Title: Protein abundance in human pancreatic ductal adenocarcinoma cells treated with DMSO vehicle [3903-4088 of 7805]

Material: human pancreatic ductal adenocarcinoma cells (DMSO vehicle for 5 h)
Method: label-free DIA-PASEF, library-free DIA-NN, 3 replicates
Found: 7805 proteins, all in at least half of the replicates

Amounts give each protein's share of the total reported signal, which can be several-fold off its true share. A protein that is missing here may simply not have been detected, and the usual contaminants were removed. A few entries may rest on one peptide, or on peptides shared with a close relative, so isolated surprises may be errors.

Rank	Gene name	Protein name	Amount (ppm)
3903	PIK3CD	Phosphatidylinositol 4,5-bisphosphate 3-kinase catalytic subunit delta isoform	22
3904	YIF1A	Protein YIF1A	22
3905	RUSF1	RUS family member 1	22
3906	TDRKH	Tudor and KH domain-containing protein	22
3907	COL18A1	Collagen alpha-1(XVIII) chain	22
3908	IPO8	Importin-8	22
3909	TTPAL	Alpha-tocopherol transfer protein-like	22
3910	DNAJB6	DnaJ homolog subfamily B member 6	22
3911	RAP2C	Ras-related protein Rap-2c	22
3912	WRAP53	Telomerase Cajal body protein 1	22
3913	TRABD	TraB domain-containing protein	22
3914	RB1	Retinoblastoma-associated protein	22
3915	LRSAM1	E3 ubiquitin-protein ligase LRSAM1	22
3916	ZCCHC10	Zinc finger CCHC domain-containing protein 10	22
3917	PARL	Presenilin-associated rhomboid-like protein, mitochondrial	22
3918	TCIRG1	V-type proton ATPase 116 kDa subunit a 3	22
3919	TCF25	Ribosome quality control complex subunit TCF25	22
3920	RBCK1	RanBP-type and C3HC4-type zinc finger-containing protein 1	22
3921	PAXX	Protein PAXX	22
3922	ICAM5	Intercellular adhesion molecule 5	22
3923	IMPACT	Protein IMPACT	21
3924	NLRX1	NLR family member X1	21
3925	CIP2A	Protein CIP2A	21
3926	PRKCA	Protein kinase C alpha type	21
3927	XPC	DNA repair protein complementing XP-C cells	21
3928	USP13	Ubiquitin carboxyl-terminal hydrolase 13	21
3929	ALG9	Alpha-1,2-mannosyltransferase ALG9	21
3930	TRAPPC2L	Trafficking protein particle complex subunit 2-like protein	21
3931	YBEY	Endoribonuclease YbeY	21
3932	SMURF2	E3 ubiquitin-protein ligase SMURF2	21
3933	RRN3	RNA polymerase I-specific transcription initiation factor RRN3	21
3934	LSM4	U6 snRNA-associated Sm-like protein LSm4	21
3935	NOL12	Nucleolar protein 12	21
3936	PPP6R2	Serine/threonine-protein phosphatase 6 regulatory subunit 2	21
3937	SCRN3	Secernin-3	21
3938	NRAS	GTPase NRas	21
3939	APBB2	Amyloid beta precursor protein binding family B member 2	21
3940	PYGO2	Pygopus homolog 2	21
3941	WDR59	GATOR2 complex protein WDR59	21
3942	SUPT7L	STAGA complex 65 subunit gamma	21
3943	GOLGA3	Golgin subfamily A member 3	21
3944	ERLEC1	Endoplasmic reticulum lectin 1	21
3945	GTF3C2	General transcription factor 3C polypeptide 2	21
3946	CLCN7	H(+)/Cl(-) exchange transporter 7	21
3947	REXO2	Oligoribonuclease, mitochondrial	21
3948	ENY2	Transcription and mRNA export factor ENY2	21
3949	CAMK2G	Calcium/calmodulin-dependent protein kinase type II subunit gamma	21
3950	MECR	Enoyl-[acyl-carrier-protein] reductase, mitochondrial	21
3951	SLC20A2	Sodium-dependent phosphate transporter 2	21
3952	UBE2T	Ubiquitin-conjugating enzyme E2 T	21
3953	PIK3C2A	Phosphatidylinositol 4-phosphate 3-kinase C2 domain-containing subunit alpha	21
3954	RASAL2	Ras GTPase-activating protein nGAP	21
3955	FAM114A2	Protein FAM114A2	21
3956	ACBD6	Acyl-CoA-binding domain-containing protein 6	21
3957	SNAP29	Synaptosomal-associated protein 29	21
3958	COMMD3	COMM domain-containing protein 3	21
3959	HLA-B	HLA class I histocompatibility antigen, B alpha chain	21
3960	PIGG	GPI ethanolamine phosphate transferase 2, catalytic subunit	21
3961	SMAP2	Stromal membrane-associated protein 2	21
3962	WDR91	WD repeat-containing protein 91	21
3963	RAF1	RAF proto-oncogene serine/threonine-protein kinase	21
3964	KBTBD2	Kelch repeat and BTB domain-containing protein 2	21
3965	CTNNA2	Catenin alpha-2	21
3966	EFR3A	Protein EFR3 homolog A	21
3967	MPHOSPH8	M-phase phosphoprotein 8	21
3968	TRAPPC2/TRAPPC2B	Trafficking protein particle complex subunit 2	21
3969	RPUSD4	Pseudouridylate synthase RPUSD4, mitochondrial	21
3970	STX18	Syntaxin-18	21
3971	CHCHD10	Coiled-coil-helix-coiled-coil-helix domain-containing protein 10, mitochondrial	21
3972	GNAO1	Guanine nucleotide-binding protein G(o) subunit alpha	21
3973	DIS3L	DIS3-like exonuclease 1	21
3974	WDFY1	WD repeat and FYVE domain-containing protein 1	21
3975	ANKZF1	tRNA endonuclease ANKZF1	21
3976	ABCD1	ATP-binding cassette sub-family D member 1	21
3977	STK11IP	Serine/threonine-protein kinase 11-interacting protein	21
3978	FAM210A	Protein FAM210A	21
3979	SIRT1	NAD-dependent protein deacetylase sirtuin-1	21
3980	RELA	Transcription factor p65	21
3981	TRMU	Mitochondrial tRNA-specific 2-thiouridylase 1	21
3982	CDC16	Cell division cycle protein 16 homolog	21
3983	TK1	Thymidine kinase, cytosolic	21
3984	TAF2	Transcription initiation factor TFIID subunit 2	21
3985	NUP42	Nucleoporin NUP42	21
3986	DIS3L2	DIS3-like exonuclease 2	21
3987	ALG1	Chitobiosyldiphosphodolichol beta-mannosyltransferase	21
3988	COG8	Conserved oligomeric Golgi complex subunit 8	21
3989	CDYL	Chromodomain Y-like protein	21
3990	SPATS2L	SPATS2-like protein	21
3991	POMP	Proteasome maturation protein	21
3992	BCAR3	Breast cancer anti-estrogen resistance protein 3	21
3993	DOHH	Deoxyhypusine hydroxylase	21
3994	HNRNPH2	Heterogeneous nuclear ribonucleoprotein H2	21
3995	ARHGAP29	Rho GTPase-activating protein 29	21
3996	KMT2A	Histone-lysine N-methyltransferase 2A	21
3997	ATP2B1	Plasma membrane calcium-transporting ATPase 1	21
3998	UBR2	E3 ubiquitin-protein ligase UBR2	21
3999	ARPC1A	Actin-related protein 2/3 complex subunit 1A	21
4000	LCMT1	Leucine carboxyl methyltransferase 1	21
4001	GOLGA4	Golgin subfamily A member 4	21
4002	TBCEL	Tubulin-specific chaperone cofactor E-like protein	21
4003	EIF2D	Eukaryotic translation initiation factor 2D	21
4004	DPH1	2-(3-amino-3-carboxypropyl)histidine synthase subunit 1	21
4005	FBXO42	F-box only protein 42	21
4006	EPC1	Enhancer of polycomb homolog 1	21
4007	OPLAH	5-oxoprolinase	21
4008	UNC93B1	Protein unc-93 homolog B1	21
4009	CDCA2	Cell division cycle-associated protein 2	21
4010	MICAL1	[F-actin]-monooxygenase MICAL1	21
4011	MSTO1	Protein misato homolog 1	21
4012	ADGRG6	Adhesion G-protein coupled receptor G6	21
4013	GTF2E2	Transcription initiation factor IIE subunit beta	21
4014	KDM2A	Lysine-specific demethylase 2A	21
4015	MLKL	Mixed lineage kinase domain-like protein	21
4016	LIG4	DNA ligase 4	21
4017	TTC28	Tetratricopeptide repeat protein 28	20
4018	TXNDC15	Thioredoxin domain-containing protein 15	20
4019	SMG8	Nonsense-mediated mRNA decay factor SMG8	20
4020	ERCC3	General transcription and DNA repair factor IIH helicase/translocase subunit XPB	20
4021	ANAPC2	Anaphase-promoting complex subunit 2	20
4022	WDR81	WD repeat-containing protein 81	20
4023	FANCI	Fanconi anemia group I protein	20
4024	SVIL	Supervillin	20
4025	TOM1L2	TOM1-like protein 2	20
4026	PDK3	[Pyruvate dehydrogenase (acetyl-transferring)] kinase isozyme 3, mitochondrial	20
4027	GNL3L	Guanine nucleotide-binding protein-like 3-like protein	20
4028	INTS14	Integrator complex subunit 14	20
4029	TTC5	Tetratricopeptide repeat protein 5	20
4030	ATG5	Autophagy protein 5	20
4031	DNAAF10	Dynein axonemal assembly factor 10	20
4032	BRCC3	Lys-63-specific deubiquitinase BRCC36	20
4033	NSRP1	Nuclear speckle splicing regulatory protein 1	20
4034	DUS1L	tRNA-dihydrouridine(16/17) synthase [NAD(P)(+)]-like	20
4035	ARMC10	Armadillo repeat-containing protein 10	20
4036	DNAJC21	DnaJ homolog subfamily C member 21	20
4037	EMC8	ER membrane protein complex subunit 8	20
4038	CHD8	Chromodomain-helicase-DNA-binding protein 8	20
4039	IFI35	Interferon-induced 35 kDa protein	20
4040	PTPMT1	Phosphatidylglycerophosphatase and protein-tyrosine phosphatase 1	20
4041	WDR6	tRNA (34-2'-O)-methyltransferase regulator WDR6	20
4042	C2orf49	Ashwin	20
4043	METTL15	12S rRNA N(4)-cytidine methyltransferase METTL15	20
4044	CYFIP2	Cytoplasmic FMR1-interacting protein 2	20
4045	MIOS	GATOR2 complex protein MIOS	20
4046	MMACHC	Cyanocobalamin reductase / alkylcobalamin dealkylase	20
4047	MRPS12	Small ribosomal subunit protein uS12m	20
4048	PLD2	Phospholipase D2	20
4049	CPNE7	Copine-7	20
4050	RTCA	RNA 3'-terminal phosphate cyclase	20
4051	TRMT11	tRNA (guanine(10)-N(2))-methyltransferase TRMT11	20
4052	ELP4	Elongator complex protein 4	20
4053	MRPL18	Large ribosomal subunit protein uL18m	20
4054	AKT2	RAC-beta serine/threonine-protein kinase	20
4055	RPS27L	Ribosomal protein eS27-like	20
4056	RIOK3	Serine/threonine-protein kinase RIO3	20
4057	GMEB2	Glucocorticoid modulatory element-binding protein 2	20
4058	ASCC2	Activating signal cointegrator 1 complex subunit 2	20
4059	RELCH	RAB11-binding protein RELCH	20
4060	KIF23	Kinesin-like protein KIF23	20
4061	KNSTRN	Small kinetochore-associated protein	20
4062	IRGQ	Immunity-related GTPase family Q protein	20
4063	C1orf122	Uncharacterized protein C1orf122	20
4064	FASTKD1	FAST kinase domain-containing protein 1, mitochondrial	20
4065	ARHGEF12	Rho guanine nucleotide exchange factor 12	20
4066	LLGL2	LLGL scribble cell polarity complex component 2	20
4067	NT5C3A	Cytosolic 5'-nucleotidase 3A	20
4068	MIER1	Mesoderm induction early response protein 1	20
4069	NEDD4	E3 ubiquitin-protein ligase NEDD4	20
4070	SMC6	Structural maintenance of chromosomes protein 6	20
4071	TUT7	Terminal uridylyltransferase 7	20
4072	HAUS6	HAUS augmin-like complex subunit 6	20
4073	RPS26	Small ribosomal subunit protein eS26	20
4074	MCU	Calcium uniporter protein, mitochondrial	20
4075	GNB1L	Guanine nucleotide-binding protein subunit beta-like protein 1	20
4076	CDC42BPA	Serine/threonine-protein kinase MRCK alpha	20
4077	IRF2BP1	Interferon regulatory factor 2-binding protein 1	20
4078	VWA8	von Willebrand factor A domain-containing protein 8	20
4079	SRCAP	Helicase SRCAP	20
4080	MORC2	ATPase MORC2	20
4081	SEC14L2	SEC14-like protein 2	20
4082	BPNT2	Golgi-resident adenosine 3',5'-bisphosphate 3'-phosphatase	20
4083	MED16	Mediator of RNA polymerase II transcription subunit 16	20
4084	CTSH	Pro-cathepsin H	20
4085	ARB2A	Cotranscriptional regulator ARB2A	20
4086	PTK7	Inactive tyrosine-protein kinase 7	20
4087	PUSL1	tRNA pseudouridine synthase-like 1	20
4088	MAPRE3	Microtubule-associated protein RP/EB family member 3	20